**PA0496 (Carboxyltransferase domain-containing protein), Pseudomonas aeruginosa**

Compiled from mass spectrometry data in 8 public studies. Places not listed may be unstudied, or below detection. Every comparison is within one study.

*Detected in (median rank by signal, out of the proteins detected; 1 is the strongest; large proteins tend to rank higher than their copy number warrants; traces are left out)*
cultured cells (Pseudomonas aeruginosa with Pseudomonas phage WCHPA-P1)	no. 1600 of 3400 (1 study)
cultured cells (Pseudomonas aeruginosa with Pseudomonas phage phiKZ)	no. 1800 of 3300 (1 study)
cultured cells	no. 1800 of 3500 (6 studies, 870 to 2300)

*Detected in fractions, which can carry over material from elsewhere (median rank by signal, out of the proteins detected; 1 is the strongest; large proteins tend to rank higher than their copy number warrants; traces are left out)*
cultured cells, extracellular vesicles	no. 550 of 1800 (1 study)